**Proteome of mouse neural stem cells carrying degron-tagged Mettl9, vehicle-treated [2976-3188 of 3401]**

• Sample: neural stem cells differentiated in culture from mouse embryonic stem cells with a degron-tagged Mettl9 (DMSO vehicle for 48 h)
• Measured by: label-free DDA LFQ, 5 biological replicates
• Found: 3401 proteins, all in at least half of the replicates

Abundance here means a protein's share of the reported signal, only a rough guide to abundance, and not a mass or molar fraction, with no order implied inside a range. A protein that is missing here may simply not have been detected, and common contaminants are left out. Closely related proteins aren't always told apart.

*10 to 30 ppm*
• ATP-binding cassette sub-family D member 3 (Abcd3) [P55096]
• ATP-binding cassette sub-family F member 3 (Abcf3) [Q8K268]
• 3-ketoacyl-CoA thiolase, mitochondrial (Acaa2) [Q8BWT1]
• Long-chain specific acyl-CoA dehydrogenase, mitochondrial (Acadl) [P51174]
• Adhesion G protein-coupled receptor L2 (Adgrl2) [Q8JZZ7]
• Protein argonaute-1 (Ago1) [Q8CJG1]
• 1-acyl-sn-glycerol-3-phosphate acyltransferase delta (Agpat4) [Q8K4X7]
• Aldehyde dehydrogenase family 3 member A2 (Aldh3a2) [P47740]
• Succinate-semialdehyde dehydrogenase, mitochondrial (Aldh5a1) [Q8BWF0]
• RNA demethylase ALKBH5 (Alkbh5) [Q3TSG4]
• Angiomotin-like protein 2 (Amotl2) [Q8K371]
• AMP deaminase 2 (Ampd2) [Q9DBT5]
• Ankyrin repeat and LEM domain-containing protein 2 (Ankle2) [Q6P1H6]
• Anillin (Anln) [Q8K298]
• DNA dC->dU-editing enzyme APOBEC-3 (Apobec3) [Q99J72]
• Amyloid protein-binding protein 2 (Appbp2) [Q9DAX9]
• Aprataxin (Aptx) [Q7TQC5]
• Rho guanine nucleotide exchange factor 7 (Arhgef7) [Q9ES28]
• Acid ceramidase (Asah1) [Q9WV54]
• ATPase family AAA domain-containing protein 2 (Atad2) [Q8CDM1]
• Axin-1 (Axin1) [O35625]
• BAG family molecular chaperone regulator 4 (Bag4) [Q8CI61]
• Bcl-2-like protein 1 (Bcl2l1) [Q64373]
• Lys-63-specific deubiquitinase BRCC36 (Brcc3) [P46737]
• Caspase-6 (Casp6) [O08738]
• Coiled-coil domain-containing protein 134 (Ccdc134) [Q8C7V8]
• Cell division cycle-associated protein 3 (Cdca3) [Q99M54]
• Cadherin EGF LAG seven-pass G-type receptor 2 (Celsr2) [Q9R0M0]
• Citron Rho-interacting kinase (Cit) [P49025]
• CLIP-associating protein 2 (Clasp2) [Q8BRT1]
• CCR4-NOT transcription complex subunit 10 (Cnot10) [Q8BH15]
• Conserved oligomeric Golgi complex subunit 7 (Cog7) [Q3UM29]
• COMM domain-containing protein 6 (Commd6) [Q3V4B5]
• Carboxypeptidase D (Cpd) [O89001]
• Casein kinase I isoform alpha (Csnk1a1) [Q8BK63]
• CST complex subunit CTC1 (Ctc1) [Q5SUQ9]
• CTD small phosphatase-like protein 2 (Ctdspl2) [Q8BG15]
• Cystathionine gamma-lyase (Cth) [Q8VCN5]
• Procathepsin L (Ctsl) [P06797]
• CWF19-like protein 2 (Cwf19l2) [Q8BG79]
• Cytochrome b-245 chaperone 1 (Cybc1) [Q3TYS2]
• Serine/threonine-protein kinase DCLK1 (Dclk1) [Q9JLM8]
• ATP-dependent DNA helicase DDX31 (Ddx31) [Q6NZQ2]
• ATP-dependent RNA helicase DDX55 (Ddx55) [Q6ZPL9]
• 2,4-dienoyl-CoA reductase [(3E)-enoyl-CoA-producing], mitochondrial (Decr1) [Q9CQ62]
• DENN domain-containing protein 10 (Dennd10) [Q9D8N2]
• DNA fragmentation factor subunit alpha (Dffa) [O54786]
• Microprocessor complex subunit DGCR8 (Dgcr8) [Q9EQM6]
• DIS3-like exonuclease 2 (Dis3l2) [Q8CI75]
• Dynein axonemal assembly factor 5 (Dnaaf5) [B9EJR8]
• Elongation factor-like GTPase 1 (Efl1) [Q8C0D5]
• Elongator complex protein 6 (Elp6) [Q8BK75]
• Epsin-2 (Epn2) [Q8CHU3]
• Separin (Espl1) [P60330]
• Splicing factor ESS-2 homolog (Ess2) [O70279]
• Electron transfer flavoprotein-ubiquinone oxidoreductase, mitochondrial (Etfdh) [Q921G7]
• Exocyst complex component 2 (Exoc2) [Q9D4H1]
• Exocyst complex component 3 (Exoc3) [Q6KAR6]
• FERM, ARHGEF and pleckstrin domain-containing protein 1 (Farp1) [F8VPU2]
• F-box/LRR-repeat protein 19 (Fbxl19) [Q6PB97]
• F-box/WD repeat-containing protein 11 (Fbxw11/Btrc) [Q5SRY7]
• Cyclin-G-associated kinase (Gak) [Q99KY4]
• Polypeptide N-acetylgalactosaminyltransferase 2 (Galnt2) [Q6PB93]
• Ganglioside-induced differentiation-associated protein 1-like 1 (Gdap1l1) [Q8VE33]
• Gem-associated protein 2 (Gemin2) [Q9CQQ4]
• DNA replication complex GINS protein PSF1 (Gins1) [Q9CZ15]
• DNA replication complex GINS protein PSF2 (Gins2) [Q9D600]
• Mannose-1-phosphate guanylyltransferase regulatory subunit alpha (Gmppa) [Q922H4]
• Guanine nucleotide-binding protein subunit alpha-13 (Gna13) [P27601]
• Glucosamine-6-phosphate deaminase 1 (Gnpda1) [O88958]
• N-acetylglucosamine-6-sulfatase (Gns) [Q8BFR4]
• Protein GOLM2 (Golm2) [Q6P2L7]
• GPALPP motifs-containing protein 1 (Gpalpp1) [Q69ZC8]
• Glutathione peroxidase 7 (Gpx7) [Q99LJ6]
• GREB1-like protein (Greb1l) [B9EJV3]
• Hydroxyacylglutathione hydrolase, mitochondrial (Hagh) [Q99KB8]
• HCLS1-associated protein X-1 (Hax1) [O35387]
• HEAT repeat-containing protein 5B (Heatr5b) [Q8C547]
• E3 ubiquitin-protein ligase HECTD1 (Hectd1) [Q69ZR2]
• Hexokinase-1 (Hk1) [P17710]
• Signal peptide peptidase (Hm13) [Q9D8V0]
• Heat shock protein beta-1 (Hspb1) [P14602]
• Huntingtin (Htt) [P42859]
• Integrator complex subunit 2 (Ints2) [Q80UK8]
• Integrator complex subunit 5 (Ints5) [Q8CHT3]
• IQ motif and SEC7 domain-containing protein 3 (Iqsec3) [Q3TES0]
• Immunity-related GTPase family Q protein (Irgq) [Q8VIM9]
• Interferon-stimulated 20 kDa exonuclease-like 2 (Isg20l2) [Q3U1G5]
• Protein IWS1 homolog (Iws1) [Q8C1D8]
• Lysine-specific demethylase 3A (Kdm3a) [Q6PCM1]
• Kinesin-like protein KIF1B (Kif1b) [Q60575]
• Kinesin-like protein KIF2C (Kif2c) [Q922S8]
• Kinesin-like protein KIF3A (Kif3a) [P28741]
• DNA/RNA-binding protein KIN17 (Kin) [Q8K339]
• GTPase KRas (Kras) [P32883]
• Ragulator complex protein LAMTOR1 (Lamtor1) [Q9CQ22]
• Lipoma-preferred partner homolog (Lpp) [Q8BFW7]
• Leucine-rich repeat and calponin homology domain-containing protein 2 (Lrch2) [Q3UMG5]
• E3 ubiquitin-protein ligase listerin (Ltn1) [Q6A009]
• Microtubule-associated protein 1A (Map1a) [Q9QYR6]
• Microtubule-associated protein 6 (Map6) [Q7TSJ2]
• Membrane-bound acylglycerophosphatidylinositol O-acyltransferase MBOAT7 (Mboat7) [Q8CHK3]
• NADP-dependent malic enzyme (Me1) [P06801]
• Mediator of RNA polymerase II transcription subunit 23 (Med23) [Q80YQ2]
• Mediator of RNA polymerase II transcription subunit 24 (Med24) [Q99K74]
• Maternal embryonic leucine zipper kinase (Melk) [Q61846]
• N(6)-adenosine-methyltransferase catalytic subunit METTL3 (Mettl3) [Q8C3P7]
• Mex3 RNA binding family member A (Mex3a) [G3UYU0]
• Myeloid leukemia factor 2 (Mlf2) [Q99KX1]
• Multiple PDZ domain protein (Mpdz) [Q8VBX6]
• M-phase phosphoprotein 8 (Mphosph8) [Q3TYA6]
• C-type mannose receptor 2 (Mrc2) [Q64449]
• Large ribosomal subunit protein mL44 (Mrpl44) [Q9CY73]
• Small ribosomal subunit protein mS26 (Mrps26) [Q80ZS3]
• Small ribosomal subunit protein uS5m (Mrps5) [Q99N87]
• Ribosome-recycling factor, mitochondrial (Mrrf) [Q9D6S7]
• DNA mismatch repair protein Msh3 (Msh3) [P13705]
• Methionine synthase (Mtr) [A6H5Y3]
• H/ACA ribonucleoprotein complex non-core subunit NAF1 (Naf1) [Q3UMQ8]
• Condensin-2 complex subunit G2 (Ncapg2) [Q6DFV1]
• NHL repeat-containing protein 2 (Nhlrc2) [Q8BZW8]
• Protein Niban 2 (Niban2) [Q8R1F1]
• E3 SUMO-protein ligase NSE2 (Nsmce2) [Q91VT1]
• Non-structural maintenance of chromosomes element 3 homolog (Nsmce3) [Q9CPR8]
• Nucleoredoxin (Nxn) [P97346]
• 2-oxoglutarate dehydrogenase-like, mitochondrial (Ogdhl) [B2RXT3]
• Prolyl 3-hydroxylase OGFOD1 (Ogfod1) [Q3U0K8]
• Origin recognition complex subunit 1 (Orc1) [Q9Z1N2]
• Osteoclast-stimulating factor 1 (Ostf1) [Q62422]
• Phosphofurin acidic cluster sorting protein 1 (Pacs1) [Q8K212]
• Peroxisomal N(1)-acetyl-spermine/spermidine oxidase (Paox) [Q8C0L6]
• Poly(ADP-ribose) glycohydrolase (Parg) [O88622]
• Lymphokine-activated killer T-cell-originated protein kinase (Pbk) [Q9JJ78]
• Propionyl-CoA carboxylase alpha chain, mitochondrial (Pcca) [Q91ZA3]
• Propionyl-CoA carboxylase beta chain, mitochondrial (Pccb) [Q99MN9]
• Peflin (Pef1) [Q8BFY6]
• Peroxisomal targeting signal 1 receptor (Pex5) [O09012]
• PH-interacting protein (Phip) [Q8VDD9]
• Phosphatidylserine decarboxylase proenzyme, mitochondrial (Pisd) [Q8BSF4]
• Serine/threonine-protein kinase N2 (Pkn2) [Q8BWW9]
• Putative phospholipase B-like 2 (Plbd2) [Q3TCN2]
• 1-phosphatidylinositol 4,5-bisphosphate phosphodiesterase eta-1 (Plch1) [Q4KWH5]
• Pleckstrin homology domain containing, family A member 5 (Plekha5) [E9Q6H8]
• Polyamine-modulated factor 1 (Pmf1) [Q9CPV5]
• Patatin-like phospholipase domain-containing protein 6 (Pnpla6) [Q3TRM4]
• DNA polymerase epsilon subunit 4 (Pole4) [Q9CQ36]
• DNA-directed RNA polymerase I subunit RPA2 (Polr1b) [P70700]
• DNA-directed RNA polymerase II subunit RPB7 (Polr2g) [P62488]
• Proteasome maturation protein (Pomp) [Q9CQT5]
• Ppfia1 protein (Ppfia1) [B2RXQ2]
• RING-type E3 ubiquitin-protein ligase PPIL2 (Ppil2) [Q9D787]
• Protein phosphatase 1B (Ppm1b) [P36993]
• Papillary Renal Cell carcinoma (Translocation-associated) (Prcc) [Q9EQC8]
• 5'-AMP-activated protein kinase subunit beta-1 (Prkab1) [Q9R078]
• 5'-AMP-activated protein kinase subunit gamma-1 (Prkag1) [O54950]
• Prolyl-tRNA synthetase associated domain-containing protein 1 (Prorsd1) [Q9D820]
• Protein PRRC2B (Prrc2b) [Q7TPM1]
• Prostacyclin synthase (Ptgis) [O35074]
• Prostaglandin reductase 1 (Ptgr1) [Q91YR9]
• Tyrosine-protein phosphatase non-receptor type 13 (Ptpn13) [Q64512]
• 6-pyruvoyl tetrahydrobiopterin synthase (Pts) [Q9R1Z7]
• Ras-related protein Rab-31 (Rab31/Rab22a) [Q921E2]
• UV excision repair protein RAD23 homolog A (Rad23a) [P54726]
• Ras association (RalGDS/AF-6) and pleckstrin homology domains 1 (Raph1) [F2Z3U3]
• Serine/threonine-protein kinase RIO2 (Riok2) [Q9CQS5]
• E3 ubiquitin-protein ligase BRE1A (Rnf20) [Q5DTM8]
• E3 ubiquitin-protein ligase RNF25 (Rnf25) [Q9QZR0]
• Ribonuclease P protein subunit p38 (Rpp38) [Q80UU2]
• Ribosomal protein S6 kinase beta-1 (Rps6kb1) [Q8BSK8]
• Ribosomal RNA-processing protein 8 (Rrp8) [Q9DB85]
• Protein SAAL1 (Saal1) [Q9D2C2]
• Protein strawberry notch homolog 1 (Sbno1) [Q689Z5]
• Protein transport protein Sec24A (Sec24a) [Q3U2P1]
• Superkiller complex protein 3 (Skic3) [F8VPK0]
• STE20-like serine/threonine-protein kinase (Slk) [O54988]
• SWI/SNF-related matrix-associated actin-dependent regulator of chromatin subfamily A member 1 (Smarca1) [Q6PGB8]
• Nonsense-mediated mRNA decay factor SMG8 (Smg8) [Q8VE18]
• Sorting nexin-18 (Snx18) [Q91ZR2]
• Transcription factor Sp1 (Sp1) [O89090]
• Cytospin-A (Specc1l) [Q2KN98]
• SLIT-ROBO Rho GTPase-activating protein 2 (Srgap2) [Q91Z67]
• Serine/threonine-protein kinase 3 (Stk3) [Q9JI10]
• Striatin (Strn) [O55106]
• Syntaxin-5 (Stx5) [Q8K1E0]
• Sin3 histone deacetylase corepressor complex component SDS3 (Suds3) [Q8BR65]
• SUZ RNA-binding domain-containing (Szrd1) [Q6NXN1]
• TBC1 domain family member 5 (Tbc1d5) [Q80XQ2]
• Tubulin-specific chaperone E (Tbce) [Q8CIV8]
• Tudor domain-containing protein 3 (Tdrd3) [Q91W18]
• Fructose-2,6-bisphosphatase TIGAR (Tigar) [Q8BZA9]
• Voltage-gated monoatomic cation channel TMEM109 (Tmem109) [Q3UBX0]
• Transmembrane protein 237 (Tmem237) [Q3V0J1]
• Tripartite motif-containing protein 2 (Trim2) [Q9ESN6]
• Cdc42-interacting protein 4 (Trip10) [Q8CJ53]
• tRNA-splicing endonuclease subunit Sen15 (Tsen15) [Q8R3W5]
• Tetratricopeptide repeat protein 5 (Ttc5) [Q99LG4]
• Gamma-tubulin complex component 2 (Tubgcp2) [Q921G8]
• Ubiquitin-conjugating enzyme E2 Q1 (Ube2q1/Ube2q2) [Q7TSS2]
• Ubiquitin-conjugating enzyme E2 T (Ube2t) [Q9CQ37]
• Uracil-DNA glycosylase (Ung) [P97931]
• Uroporphyrinogen decarboxylase (Urod) [P70697]
• Ubiquitin carboxyl-terminal hydrolase 3 (Usp3) [Q91W36]
• Serine/threonine-protein kinase VRK2 (Vrk2) [Q8BN21]
• WASH complex subunit 2 (Washc2) [Q6PGL7]
• pre-mRNA 3' end processing protein WDR33 (Wdr33) [Q8K4P0]
• WD repeat-containing protein 70 (Wdr70) [Q3TWF6]
• WAS/WASL-interacting protein family member 2 (Wipf2) [Q6PEV3]
• YEATS domain-containing protein 4 (Yeats4) [Q9CR11]
• Zinc finger E-box-binding homeobox 2 (Zeb2) [Q9R0G7]
• Zinc finger protein 609 (Znf609) [Q8BZ47]
• Zinc finger protein 687 (Znf687) [Q9D2D7]
• Zinc-regulated GTPase metalloprotein activator 1 (Zng1) [Q8VEH6]
• Zinc finger ZZ-type and EF-hand domain-containing protein 1 (Zzef1) [Q5SSH7]